## Plasmodium falciparum PF3D7_0417400 Uncharacterized protein [C0H4B0]

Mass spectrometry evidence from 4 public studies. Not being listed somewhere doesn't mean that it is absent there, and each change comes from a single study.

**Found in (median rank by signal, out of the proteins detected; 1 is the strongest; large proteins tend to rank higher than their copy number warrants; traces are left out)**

cultured cells [no. 1200 of 3500 (1 study)]
gametocytes [no. 3000 of 4300 (1 study)]
asexual blood stage (Plasmodium falciparum with Homo sapiens) [no. 3800 of 5900 (1 study)]

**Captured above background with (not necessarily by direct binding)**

rapalog-induced miniTurbo recruitment to PfVAP vs no rapalog — streptavidin pull-downs from Plasmodium falciparum 3D7 blood-stage parasites expressing 2xFKBP-PfVAP and FRB-miniTurbo — 4x (n=3)